# At3g45310 – Thiol protease aleurain-like, Arabidopsis thaliana [Q8RWQ9]

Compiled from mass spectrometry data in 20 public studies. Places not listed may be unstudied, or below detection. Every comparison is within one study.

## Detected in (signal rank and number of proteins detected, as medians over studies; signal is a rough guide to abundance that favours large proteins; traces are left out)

- seedling  rank 1100 of 5400 (8 studies, middle half 720 to 1900)
- root  rank 3500 of 7100 (4 studies, 2000 to 5000)
- whole plant  rank 3800 of 7700 (2 studies, 3200 to 4400)

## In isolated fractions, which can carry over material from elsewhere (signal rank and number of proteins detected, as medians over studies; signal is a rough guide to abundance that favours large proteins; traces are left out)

- hypocotyl, cytosol  rank 520 of 2900 (1 study)

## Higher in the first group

- pNHP1 line vs wild type — leaves of 28-day-old Arabidopsis thaliana plants — 1.8x (n=3)
- pNHP2 line vs wild type — leaves of 28-day-old Arabidopsis thaliana plants — 2x (n=3)
- 26 h vs 6 h after imbibition — seeds of Arabidopsis thaliana Col-0 — 11x (n=3)
- imbibed (48 h) vs after-ripened seeds, monosomal fraction — seeds of Arabidopsis thaliana accession Col-0 — 33x (n=3)
- nitrogen starvation vs control with nitrogen — Arabidopsis thaliana Col-0 plants — 2.6x (n=4)
- nitrogen starvation vs control with nitrogen, in atg5 knockout — Arabidopsis thaliana plants — 1.9x (n=4)
- nitrogen starvation vs control with nitrogen, in atg7 knockout — Arabidopsis thaliana plants — 1.8x (n=4)

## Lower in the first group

- G. diazotrophicus PAL5 volatiles (21 days) vs no volatiles — roots of Arabidopsis thaliana seedlings — 1.7x (n=3)
- Cvi-0 vs Col-0, imbibed seeds, monosomal fraction — seeds of Arabidopsis thaliana accession Cvi-0 vs seeds of Arabidopsis thaliana accession Col-0 — 5.9x (n=3)
- Cvi-0 vs Col-0, imbibed seeds, polysomal fraction — seeds of Arabidopsis thaliana accession Cvi-0 vs seeds of Arabidopsis thaliana accession Col-0 — 4.9x (n=3)
- 72 h white light vs 0 h (etiolated) — whole seedlings of Arabidopsis thaliana Col-0 grown 3 days in the dark — 1.9x (n=3)
- 96 h white light vs 0 h (etiolated) — whole seedlings of Arabidopsis thaliana Col-0 grown 3 days in the dark — 2x (n=3)
- heat acclimation (37 °C, 4.5 h) vs control 22 °C, wild type — wild-type Arabidopsis thaliana seedlings — 1.8x (n=3)
- carbon starvation vs control with carbon, in atg5 knockout — Arabidopsis thaliana plants — 1.8x (n=4)
- carbon starvation vs control with carbon, in atg7 knockout — Arabidopsis thaliana plants — 2.4x (n=4)

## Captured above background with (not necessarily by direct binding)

- FLAG-tagged wild-type HSP70-1 pull-down vs untagged control — anti-FLAG pull-downs from roots of Arabidopsis thaliana fei1fei2 seedlings — 2.3x (n=6)